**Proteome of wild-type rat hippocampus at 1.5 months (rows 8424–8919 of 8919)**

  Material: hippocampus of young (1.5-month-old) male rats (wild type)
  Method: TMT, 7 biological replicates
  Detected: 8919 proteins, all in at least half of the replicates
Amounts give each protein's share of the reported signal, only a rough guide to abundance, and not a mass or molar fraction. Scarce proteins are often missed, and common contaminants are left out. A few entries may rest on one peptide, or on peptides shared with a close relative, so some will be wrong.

gene,name,abundance (ppm)
Kat5,,0.91
Zfp385a,Zinc finger protein 385A,0.91
Slc22a15,"Solute carrier family 22, member 15",0.91
Sirt1,NAD-dependent protein deacetylase sirtuin-1,0.91
Tpst1,Protein-tyrosine sulfotransferase 1,0.91
Trmt2a,,0.91
Amotl2,Angiomotin-like protein 2,0.91
Camk1g,Calcium/calmodulin-dependent protein kinase type 1G,0.91
Edrf1,Erythroid differentiation regulatory factor 1,0.91
Nat1,Arylamine N-acetyltransferase 1,0.91
Unc13d,Protein unc-13 homolog D,0.9
Atf6,Cyclic AMP-dependent transcription factor ATF-6 alpha,0.9
Tap1,Antigen peptide transporter 1,0.9
Rpia,Ribose-5-phosphate isomerase,0.9
Mttp,Microsomal triglyceride transfer protein large subunit,0.9
RGD1566085,,0.9
Klf10,Krueppel-like factor 10,0.9
Cacng7,Voltage-dependent calcium channel gamma-7 subunit,0.9
Kctd7,BTB/POZ domain-containing protein KCTD7,0.9
Tlk1,,0.89
Riok1,,0.89
Slc35e2b,,0.89
Lrrc14,Leucine-rich repeat-containing protein 14,0.89
Bloc1s6,Biogenesis of lysosome-related organelles complex 1 subunit 6,0.89
Ugt1a6,UDP-glucuronosyltransferase 1A6,0.89
Kdm5b,,0.89
Tmem184c,Transmembrane protein 184C,0.88
Abcb1b,P-type phospholipid transporter,0.88
Gnptg,,0.88
Cpn2,Carboxypeptidase N subunit 2,0.88
Klhl15,Kelch-like protein 15,0.88
Smg6,Telomerase-binding protein EST1A,0.88
Ccdc170,Coiled-coil domain containing 170,0.88
Trim24,,0.88
Tmem72,Transmembrane protein 72,0.88
Slc34a3,Sodium-dependent phosphate transport protein 2C,0.88
Map2k3,mitogen-activated protein kinase kinase,0.88
Wipf1,WAS/WASL-interacting protein family member 1,0.87
Mfrp,,0.87
Pcnt,Pericentrin,0.87
Plac9,Placenta associated 9,0.87
Macir,Macrophage immunometabolism regulator,0.87
Sycp2,Synaptonemal complex protein 2,0.87
Grip1,Glutamate receptor-interacting protein 1,0.87
Sgce,Epsilon-sarcoglycan,0.87
Cd36,Platelet glycoprotein 4,0.86
Slc7a6,Y+L amino acid transporter 2,0.86
Tab2,TGF-beta-activated kinase 1 and MAP3K7-binding protein 2,0.86
Lnx2,Ligand of Numb protein X 2,0.86
Frk,Tyrosine-protein kinase FRK,0.86
Ddx52,Probable ATP-dependent RNA helicase DDX52,0.85
Pola2,DNA polymerase alpha subunit B,0.85
Ero1b,Endoplasmic reticulum oxidoreductase 1 beta,0.85
Fam174b,"Family with sequence similarity 174, member B",0.85
Arhgap4,Rho GTPase activating protein 4,0.85
Ccdc159,Coiled-coil domain-containing-like,0.85
Armc7,Armc7 protein,0.85
Rgp1,"RGP1 homolog, RAB6A GEF complex partner 1",0.85
Epb41l4b,Band 4.1-like protein 4B,0.85
Ccl28,C-C motif chemokine,0.84
Abca16,,0.84
Elof1,Transcription elongation factor 1 homolog,0.84
Zfp36l1,mRNA decay activator protein ZFP36L1,0.84
Clstn3,Calsyntenin-3,0.84
Zfp655,Zinc finger protein 655,0.84
Prmt9,Protein arginine N-methyltransferase 9,0.84
Lypd6,Ly6/PLAUR domain-containing protein 6,0.84
Ift88,Intraflagellar transport 88,0.83
Olig2,Oligodendrocyte transcription factor 2,0.83
Lrrc10b,Leucine rich repeat containing 10B,0.83
Atp13a2,Polyamine-transporting ATPase 13A2,0.83
Rbm19,RNA binding motif protein 19,0.83
Anks3,Ankyrin repeat and SAM domain-containing protein 3,0.83
Gas1,,0.83
Suds3,"SDS3 homolog, SIN3A corepressor complex component",0.83
Snrnp35,U11/U12 small nuclear ribonucleoprotein 35 kDa protein,0.83
Zranb1,Ubiquitin thioesterase ZRANB1,0.82
Ptx3,Pentraxin 3,0.82
Paip2b,Poly(A) binding protein interacting protein 2B,0.82
Kiaa0825,KIAA0825 homolog,0.82
Calhm6,Calcium homeostasis modulator protein 6,0.82
Glmp,Glycosylated lysosomal membrane protein,0.82
Tcn2,Transcobalamin-2,0.82
Tor2a,Torsin-2A,0.82
Exosc3,Ribosomal RNA-processing protein 40,0.82
Heatr6,HEAT repeat-containing protein 6,0.81
Gpatch11,G patch domain-containing protein 11,0.81
Aox3,Aldehyde oxidase 3,0.81
Ccser2,Coiled-coil serine-rich protein 2,0.81
Scarf2,"Scavenger receptor class F, member 2",0.81
Mcrs1,Microspherule protein 1,0.81
Ubiad1,UbiA prenyltransferase domain-containing protein 1,0.8
Ctdspl2,CTD small phosphatase like 2,0.8
Fchsd1,F-BAR and double SH3 domains protein 1,0.8
Utp20,UTP20 small subunit processome component,0.8
Scn7a,Sodium channel protein type 7 subunit alpha,0.8
Sdad1,Protein SDA1 homolog,0.79
St3gal4,"CMP-N-acetylneuraminate-beta-galactosamide-alpha-2,3-sialyltransferase 4",0.79
Tvp23b,Golgi apparatus membrane protein TVP23 homolog,0.79
Otud5,OTU domain-containing protein 5,0.79
Tspoap1,Peripheral-type benzodiazepine receptor-associated protein 1,0.79
Bloc1s3,Biogenesis of lysosome-related organelles complex 1 subunit 3,0.79
Ppip5k2,Inositol hexakisphosphate and diphosphoinositol-pentakisphosphate kinase,0.79
Npy2r,Neuropeptide Y receptor type 2,0.79
Ptcd2,"Pentatricopeptide repeat-containing protein 2, mitochondrial",0.78
Mcrip2,MAPK regulated co-repressor interacting protein 2,0.78
Dmgdh,"Dimethylglycine dehydrogenase, mitochondrial",0.78
Aebp1,Adipocyte enhancer-binding protein 1,0.78
Kctd2,Potassium channel tetramerization domain containing 2,0.78
Runx1t1,RUNX1 partner transcriptional co-repressor 1,0.77
Cacna1i,Voltage-dependent T-type calcium channel subunit alpha-1I,0.77
Mtrfr,Mitochondrial translation release factor in rescue,0.77
Mcc,MCC regulator of WNT signaling pathway,0.76
Mphosph10,U3 small nucleolar ribonucleoprotein protein MPP10,0.76
Dhrs3,,0.76
Nod1,Nucleotide-binding oligomerization domain-containing protein 1,0.76
Tcaim,"T-cell activation inhibitor, mitochondrial",0.76
Nqo2,Ribosyldihydronicotinamide dehydrogenase [quinone],0.76
Snip1,Smad nuclear interacting protein 1,0.76
Ptgs1,Prostaglandin G/H synthase 1,0.75
Dynlt2,Dynein light chain Tctex-type 2,0.75
Crhbp,Corticotropin-releasing factor-binding protein,0.75
B4galt1,"Beta-1,4-galactosyltransferase",0.75
Reep4,Receptor expression-enhancing protein 4,0.75
Nle1,Notchless protein homolog 1,0.75
Ndst4,[heparan sulfate]-glucosamine N-sulfotransferase,0.75
Hps6,BLOC-2 complex member HPS6,0.74
Sstr1,Somatostatin receptor type 1,0.74
Dusp14l1,,0.74
Nkapd1,NKAP domain containing 1,0.74
Npm3,Nucleoplasmin-3,0.74
Creb5,Cyclic AMP-responsive element-binding protein 5,0.74
Pms1,"PMS1 homolog 1, mismatch repair system component",0.74
Nxt2,NTF2-related export protein 2,0.74
Filip1l,Filamin A interacting protein 1-like,0.74
Tef,Thyrotroph embryonic factor,0.74
Shisa2,Shisa family member 2,0.74
Tmem87b,Transmembrane protein 87B,0.74
Zpbp,Zona pellucida binding protein,0.73
Desi2,Deubiquitinase DESI2,0.73
Phlda3,Pleckstrin homology-like domain family A member 3,0.73
Hck,Tyrosine-protein kinase HCK,0.73
Pdp2,"[Pyruvate dehydrogenase [acetyl-transferring]]-phosphatase 2, mitochondrial",0.73
Stbd1,Starch-binding domain-containing protein 1,0.73
Mdc1,Mediator of DNA damage checkpoint protein 1,0.73
Grem2,Gremlin,0.73
Ephx4,Epoxide hydrolase 4,0.72
Lifr,Leukemia inhibitory factor receptor,0.72
Shroom3,Shroom family member 3,0.72
Dhx58,RNA helicase,0.72
Rsbn1l,Round spermatid basic protein 1-like,0.72
Plpp4,Phospholipid phosphatase 4,0.72
Ing4,Inhibitor of growth protein,0.72
Stard13,StAR-related lipid transfer protein 13,0.72
Ccdc107,Coiled-coil domain containing 107,0.72
Dnah7,Dynein axonemal heavy chain 7,0.72
Rcl1,RNA 3'-terminal phosphate cyclase-like protein,0.71
Rnf2,E3 ubiquitin-protein ligase RING2,0.71
Col14a1,Collagen alpha-1(XIV) chain,0.71
Sting1,Stimulator of interferon genes protein,0.71
Kcnab3,Voltage-gated potassium channel subunit beta-3,0.71
Spout1,28S rRNA (uridine-N(3))-methyltransferase,0.71
Nr2e3,Photoreceptor-specific nuclear receptor,0.7
Atad2b,"ATPase family, AAA domain containing 2B",0.7
Zbtb16,Promyelocytic leukemia zinc finger protein,0.7
Pdyn,Proenkephalin-B,0.7
Obi1,ORC ubiquitin ligase 1,0.7
Setd6,N-lysine methyltransferase SETD6,0.69
Rab11fip1,Rab11 family-interacting protein 1,0.69
Rpain,RPA-interacting protein,0.69
Nab2,Ngfi-A binding protein 2,0.69
Pold1,DNA polymerase,0.69
Trh,Pro-thyrotropin-releasing hormone,0.69
Gfer,FAD-linked sulfhydryl oxidase ALR,0.69
Yipf1,Protein YIPF1,0.69
Raver2,"Ribonucleoprotein, PTB-binding 2",0.69
Pik3ip1,Phosphoinositide-3-kinase-interacting protein 1,0.69
Chodl,Chondrolectin,0.68
Polr3f,DNA-directed RNA polymerase III subunit RPC6,0.68
Tank,TRAF family member-associated NFKB activator,0.68
Rnaseh2c,"Ribonuclease H2, subunit C",0.68
Pcdhb9,,0.68
Ache,Acetylcholinesterase,0.68
Dis3l,DIS3-like exonuclease 1,0.68
Gstm6l,,0.68
Enox1,Ecto-NOX disulfide-thiol exchanger 1,0.68
Plscr4,Phospholipid scramblase,0.68
Grm5,Metabotropic glutamate receptor 5,0.67
Tcaf2,,0.67
Serpinb6b,,0.67
Wdfy4,WDFY family member 4,0.67
Syne3,"Spectrin repeat containing, nuclear envelope family member 3",0.67
Msh3,,0.66
Polr2j,RNA polymerase II subunit J,0.66
Pgpep1,Pyroglutamyl-peptidase 1,0.66
Chchd7,Coiled-coil-helix-coiled-coil-helix domain-containing protein 7,0.66
Cdkal1,,0.66
Sdhaf1,"Succinate dehydrogenase assembly factor 1, mitochondrial",0.66
Pcdhb22,Protocadherin beta 22,0.65
Rassf5,Ras association domain-containing protein 5,0.65
Surf6,Surfeit 6,0.65
Topaz1,Protein TOPAZ1,0.65
Apol7bl1,Apolipoprotein L7b like 1,0.65
Fmnl3,Formin-like 3,0.65
Nelfe,,0.64
Sntg2,"Syntrophin, gamma 2",0.64
Zc3h6,Zinc finger CCCH type containing 6,0.64
Mrgbp,MRG domain binding protein,0.64
Mfap4,Microfibril associated protein 4,0.64
Akr1c9,3-alpha-hydroxysteroid dehydrogenase,0.64
Ccdc137,Coiled-coil domain containing 137,0.64
Arhgap31,Rho GTPase activating protein 31,0.63
Zmym2,Zinc finger MYM-type containing 2,0.63
Ncapd3,Condensin-2 complex subunit D3,0.63
Klhl18,Kelch-like family member 18,0.63
Il27ra,,0.63
Ext1,Exostosin-1,0.63
Mief2,Mitochondrial dynamics protein MID49,0.63
Lrrk2,non-specific serine/threonine protein kinase,0.63
Nhlrc1,E3 ubiquitin-protein ligase NHLRC1,0.62
Taf6,Transcription initiation factor TFIID subunit 6,0.62
Heca,"Hdc homolog, cell cycle regulator",0.62
Ank3,Ankyrin-3,0.62
Eola2,Endothelium and lymphocyte associated ASCH domain 2,0.62
RGD1563888,,0.62
Ssbp2,Single-stranded DNA binding protein 2,0.62
Naa20,N-alpha-acetyltransferase 20,0.61
Slc26a2,Sulfate transporter,0.61
Swsap1,,0.61
Tspyl1,TSPY-like 1,0.61
Epcam,Epithelial cell adhesion molecule,0.61
Cramp1,Cramped chromatin regulator homolog 1,0.61
Pigw,Glucosaminyl-phosphatidylinositol-acyltransferase PIGW,0.6
Insyn1,Inhibitory synaptic factor 1,0.6
Gbp1,Guanylate binding protein 1,0.6
Irf5,Interferon regulatory factor 5,0.6
Nmb,Neuromedin B,0.6
Parvg,Gamma-parvin,0.6
Atpsckmt,ATP synthase subunit C lysine N-methyltransferase,0.6
Fcna,Ficolin A,0.6
Bex1,Protein BEX1-like,0.6
Ngdn,Neuroguidin,0.6
Antxr1,Anthrax toxin receptor 1,0.6
Atn1,Atrophin-1,0.59
Rmdn2,Regulator of microtubule dynamics protein 2,0.59
Smarcd2,SWI/SNF-related matrix-associated actin-dependent regulator of chromatin subfamily D member 2,0.59
Fstl1,Follistatin-related protein 1,0.59
Cwc25,CWC25 spliceosome-associated protein homolog,0.59
Glt8d1,Glycosyltransferase 8 domain-containing protein 1,0.59
Slc35c1,,0.59
Uba7,Ubiquitin-like modifier activating enzyme 7,0.58
Gtpbp2,GTP-binding protein 2,0.58
Ubxn2a,UBX domain-containing protein 2A,0.58
Bmp1,Metalloendopeptidase,0.58
Nexmif,Neurite extension and migration factor,0.58
Patl2,PAT1 homolog 2,0.58
Pnpla2,Patatin-like phospholipase domain-containing protein 2,0.58
Slc6a20,,0.58
Notch3,Neurogenic locus notch homolog protein 3,0.58
Trpm2,Transient receptor potential cation channel subfamily M member 2,0.57
Tspan4,,0.57
Frat2,FRAT regulator of WNT signaling pathway 2,0.57
Fgd5,"FYVE, RhoGEF and PH domain containing 5",0.57
Tmie,Transmembrane inner ear,0.57
Znf24,Zinc finger protein 24,0.57
Arhgap18,Rho GTPase-activating protein 18,0.57
Tmem59l,Transmembrane protein 59-like,0.57
Pcdhga11,,0.57
Ddx10,ATP-dependent RNA helicase,0.56
Cd302,CD302 antigen,0.56
Bmal1,Basic helix-loop-helix ARNT-like protein 1,0.56
Ints12,Integrator complex subunit 12,0.56
Zfp277,Zinc finger protein 277,0.56
Mast2,,0.56
Rsph1,Radial spoke head 1 homolog,0.56
Pcdhb7,Protocadherin beta 7,0.56
Phrf1,PHD and RING finger domain-containing protein 1,0.55
Atm,,0.55
Aph1a,Gamma-secretase subunit APH-1,0.55
Nr2f2,COUP transcription factor 2,0.55
Ncor2,Nuclear receptor corepressor 2,0.55
Bach1,BTB domain and CNC homolog 1,0.55
Rrad,GTP-binding protein,0.54
Arhgap30,Rho GTPase activating protein 30,0.54
Prkch,Protein kinase C eta type,0.54
Kdm4a,Lysine-specific demethylase 4A,0.54
Ing1,"Inhibitor of growth family, member 1",0.54
Crcp,DNA-directed RNA polymerase III subunit RPC9,0.54
Snx33,Sorting nexin,0.54
Pold2,DNA polymerase delta subunit 2,0.53
Tbp,TATA box binding protein,0.53
Gpatch1,G patch domain containing 1,0.53
Zfp280c,Zinc finger protein 280C,0.53
Scarb1,Scavenger receptor class B member 1,0.53
Aven,,0.53
Apon,,0.53
Mlf1,Myeloid leukemia factor 1,0.53
Iqce,IQ domain-containing protein E,0.53
Mapk9,Stress-activated protein kinase JNK,0.52
Fam168b,Myelin-associated neurite-outgrowth inhibitor,0.52
Fkrp,Ribitol-5-phosphate transferase,0.52
Nin,Ninein,0.52
Cxxc5,CXXC-type zinc finger protein 5,0.52
Nrip1,Nuclear receptor interacting protein 1,0.52
Nlrc4,NLR family CARD domain-containing protein 4,0.52
Ddx49,Probable ATP-dependent RNA helicase DDX49,0.52
Sntg1,"Syntrophin, gamma 1",0.52
Tyw5,tRNA-yW synthesizing protein 5,0.51
Prmt2,Protein arginine methyltransferase 2,0.51
Ddx24,ATP-dependent RNA helicase,0.51
Kctd9,BTB/POZ domain-containing protein KCTD9,0.51
Cd300a,CMRF35-like molecule 8,0.51
Itpr3,"Inositol 1,4,5-trisphosphate-gated calcium channel ITPR3",0.51
Cep250,Centrosomal protein 250,0.51
Prr5l,Proline-rich protein 5-like,0.51
Il6,Interleukin-6,0.5
Klkb1,Plasma kallikrein,0.5
Wee1,Wee1-like protein kinase,0.5
Gabpb2,GA binding protein transcription factor subunit beta 2,0.5
Zdhhc21,,0.5
Actr5,Actin-related protein 5,0.5
Bap1,Ubiquitin carboxyl-terminal hydrolase BAP1,0.5
Hdac9,Histone deacetylase,0.5
Maml2,Mastermind-like transcriptional coactivator 2,0.5
Sumf1,Formylglycine-generating enzyme,0.5
Hbq1b,,0.5
Gtdc1,tRNA-queuosine alpha-mannosyltransferase,0.5
Atp7a,Copper-transporting ATPase 1,0.49
Vps37d,VPS37D subunit of ESCRT-I,0.49
Epb41l4a,Erythrocyte protein band 4.1-like 4a,0.49
Med25,Mediator of RNA polymerase II transcription subunit 25,0.49
Nedd1,NEDD1 gamma-tubulin ring complex targeting factor,0.49
Thsd7b,Thrombospondin type 1 domain containing 7B,0.49
Zfp318,Zinc finger protein 318,0.49
Galnt7,N-acetylgalactosaminyltransferase 7,0.49
Tnfaip3,Tumor necrosis factor alpha-induced protein 3,0.49
Arhgap22,Rho GTPase activating protein 22,0.48
Sema3a,Semaphorin-3A,0.48
Polr3h,,0.48
Parp10,Poly [ADP-ribose] polymerase,0.48
Eya4,Eyes absent homolog,0.48
Ankrd54,Ankyrin repeat domain-containing protein 54,0.48
Celsr1,Cadherin EGF LAG seven-pass G-type receptor 1,0.47
Cnot6,CCR4-NOT transcription complex subunit 6,0.47
Pcdhga7,,0.47
Tnfaip8l2,Tumor necrosis factor alpha-induced protein 8-like protein 2,0.47
Ubox5,RING finger protein 37,0.47
Msl2,E3 ubiquitin-protein ligase MSL2,0.46
Nfxl1,"Nuclear transcription factor, X-box binding-like 1",0.46
Usp28,Ubiquitin carboxyl-terminal hydrolase 28,0.46
Acp5,Tartrate-resistant acid phosphatase type 5,0.46
Jtb,Protein JTB,0.46
Slfn5,Schlafen family member 5,0.46
Nol4l,Nucleolar protein 4-like,0.46
Hira,Protein HIRA,0.46
Zfp560,Zinc finger protein 560,0.45
Mlxip,MLX interacting protein,0.45
Tcp11l2,T-complex protein 11-like protein 2,0.45
Simc1,SUMO-interacting motif-containing protein 1,0.45
Zfp280d,Zinc finger protein 280D,0.45
Acvr1b,Activin receptor type-1B,0.45
Pdcd7,Programmed cell death 7,0.45
Adgra2,Adhesion G protein-coupled receptor A2,0.45
Drd1,D(1A) dopamine receptor,0.45
Rhpn2,Rhophilin-2,0.45
Foxred2,FAD-dependent oxidoreductase domain-containing protein 2,0.45
Styx,Serine/threonine/tyrosine interacting protein,0.45
Dolpp1,Dolichyldiphosphatase,0.45
Acox1,Acyl-coenzyme A oxidase,0.44
Gpld1,Phosphatidylinositol-glycan-specific phospholipase D,0.44
Lix1l,LIX1-like protein,0.44
Entpd4,Ectonucleoside triphosphate diphosphohydrolase 4,0.44
Cnot6l,poly(A)-specific ribonuclease,0.43
Mfsd12,Major facilitator superfamily domain-containing protein 12,0.43
Rtn2,Reticulon-2,0.43
Orc3,Origin recognition complex subunit 3,0.43
Yipf6,Protein YIPF6,0.43
Pagr1,PAXIP1-associated glutamate-rich protein 1,0.43
Hspb6,Heat shock protein beta-6,0.43
Slc1a5,Neutral amino acid transporter B(0),0.43
Igdcc3,Immunoglobulin superfamily DCC subclass member 3,0.43
Tdg,G/T mismatch-specific thymine DNA glycosylase,0.43
Xylt1,Xylosyltransferase 1,0.42
Kirrel1,Kin of IRRE-like protein 1,0.42
Ddx28,RNA helicase,0.42
Adcy7,Adenylate cyclase type 7,0.42
Irf3,Interferon regulatory factor 3,0.42
Mkrn1,RING-type E3 ubiquitin transferase,0.42
Anlnl1,Anillin,0.42
Trit1,tRNA dimethylallyltransferase,0.42
Cntnap5a,Contactin-associated protein like 5-1,0.42
Plekhm3,Pleckstrin homology domain containing M3,0.42
Dcun1d5,DCN1-like protein 5,0.42
Htr2a,5-hydroxytryptamine receptor 2A,0.42
Klhl42,Kelch-like protein 42,0.41
Adh1,Alcohol dehydrogenase 1,0.41
Pcolce,Pcolce protein,0.41
Chn1,N-chimaerin,0.41
Rnf10,E3 ubiquitin-protein ligase RNF10,0.41
Qpct,Glutaminyl-peptide cyclotransferase,0.41
Rccd1,RCC1 domain containing 1,0.41
B4galt7,"Beta-1,4-galactosyltransferase",0.41
Gemin8,GEM (Nuclear organelle) associated protein 8,0.4
Trim41,Tripartite motif-containing 41,0.4
Med11,Mediator of RNA polymerase II transcription subunit 11,0.4
Pgam2,Phosphoglycerate mutase 2,0.4
Lix1,Limb and CNS expressed 1,0.4
Snrnp48,Small nuclear ribonucleoprotein U11/U12 subunit 48,0.4
Ehmt2,,0.4
Ambra1,Activating molecule in BECN1-regulated autophagy protein 1,0.39
Ehbp1l1,,0.39
Dhx37,DEAH-box helicase 37,0.39
Ptcd1,Pentatricopeptide repeat domain 1,0.39
Mtg2,Mitochondrial ribosome-associated GTPase 2,0.39
Plb1,"Phospholipase B1, membrane-associated",0.39
Mideas,Mitotic deacetylase associated SANT domain protein,0.39
Cyp4f1,Cytochrome P450 4F1,0.39
Kdm1b,"[histone-H3]-N(6),N(6)-dimethyl-L-lysine(4) FAD-dependent demethylase",0.39
Thumpd2,THUMP domain containing 2,0.39
Rwdd2a,RWD domain containing 2A,0.39
Rcc1l,RCC1-like G exchanging factor-like protein,0.39
Pstpip2,Proline-serine-threonine phosphatase-interacting protein 2,0.38
Lrrc34,Leucine rich repeat containing 34,0.38
N6amt1,Methyltransferase HEMK2,0.38
Kat8,Histone acetyltransferase KAT8,0.38
Zfp704,Zinc finger protein 704,0.38
Gnb3,Guanine nucleotide-binding protein G(I)/G(S)/G(T) subunit beta-3,0.38
Tas2r113,Taste receptor type 2 member 113,0.38
Cyp4f5,,0.38
Neu4,Sialidase-4,0.38
Zfp592,Zinc finger protein 592,0.38
Bloc1s5,Biogenesis of lysosome-related organelles complex 1 subunit 5,0.38
Celsr3,Cadherin EGF LAG seven-pass G-type receptor 3,0.37
Fnbp4,Formin binding protein 4,0.37
Fas,Tumor necrosis factor receptor superfamily member 6,0.37
Odad2,Outer dynein arm-docking complex subunit 2,0.37
Secisbp2,SECIS binding protein 2,0.37
Dok4,Docking protein 4,0.37
Hnrnpa2b1,Heterogeneous nuclear ribonucleoproteins A2/B1,0.37
Daxx,Death domain-associated protein 6,0.37
Atxn1l,Ataxin 1 like,0.37
Haus5,"HAUS augmin-like complex, subunit 5",0.37
Zmynd10,Zinc finger MYND domain-containing protein 10,0.37
Pcsk6,Proprotein convertase subtilisin/kexin type 6,0.36
Fhdc1,FH2 domain-containing protein 1,0.36
Shroom4,Shroom family member 4,0.36
RGD1559909,,0.36
Igf2bp3,Insulin-like growth factor 2 mRNA binding protein 3,0.36
Cdr2,,0.36
Tex261,Protein TEX261,0.36
Usp43,ubiquitinyl hydrolase 1,0.36
Slc7a4,"Solute carrier family 7, member 4",0.36
Fzd8,Frizzled-8,0.36
Ints13,Integrator complex subunit 13,0.36
Chrac1,,0.36
Plp2,Proteolipid protein 2,0.35
Ehmt1,Euchromatic histone lysine methyltransferase 1,0.35
Taf7,TATA-box binding protein associated factor 7,0.35
Asnsd1,Asparagine synthetase domain-containing protein 1,0.35
Fbh1,F-box DNA helicase 1,0.35
Kif27,Kinesin-like protein KIF27,0.35
Zfp444,Zinc finger protein 444,0.35
Nsun5,28S rRNA (cytosine-C(5))-methyltransferase,0.35
Polr1f,DNA-directed RNA polymerase subunit,0.35
Lrig2,Leucine-rich repeats and immunoglobulin-like domains protein 2,0.35
Cpeb1,Cytoplasmic polyadenylation element binding protein 1,0.35
Hmgb2,High mobility group protein B2,0.35
Cbx8,,0.35
Supt20h,"SPT20 homolog, SAGA complex component",0.35
Chd6,Chromodomain helicase DNA binding protein 6,0.35
Ptgr1,Prostaglandin reductase 1,0.34
Katnip,Katanin interacting protein,0.34
Armcx1,Armadillo repeat-containing X-linked protein 1,0.34
Plscr2,,0.34
Ice1,Interactor of little elongation complex ELL subunit 1,0.34
Lrrc46,Leucine-rich repeat-containing protein 46,0.34
Fpgs,Folylpolyglutamate synthase,0.34
Fut9,4-galactosyl-N-acetylglucosaminide 3-alpha-L-fucosyltransferase 9,0.34
Tmem115,Transmembrane protein 115,0.34
Otof,Otoferlin,0.34
Faap100,FA core complex associated protein 100,0.33
Zfp219,,0.33
Gtpbp6,,0.33
Pold4,"DNA polymerase delta 4, accessory subunit",0.33
Dhx40,Probable ATP-dependent RNA helicase DHX40,0.33
Tmtc1,dolichyl-phosphate-mannose--protein mannosyltransferase,0.33
Prkx,"Protein kinase, X-linked",0.33
Noc3l,Nucleolar complex protein 3 homolog,0.33
Rhd,Blood group Rh(D) polypeptide,0.32
Rnf167,E3 ubiquitin-protein ligase RNF167,0.32
Nfkb2,,0.31
Sft2d1,Vesicle transport protein SFT2A,0.31
Card6,,0.3
Tyrobp,TYRO protein tyrosine kinase-binding protein,0.29
Tmem176a,Transmembrane protein 176A,0.28
Ugt1a7,UDP-glucuronosyltransferase 1A7,0.22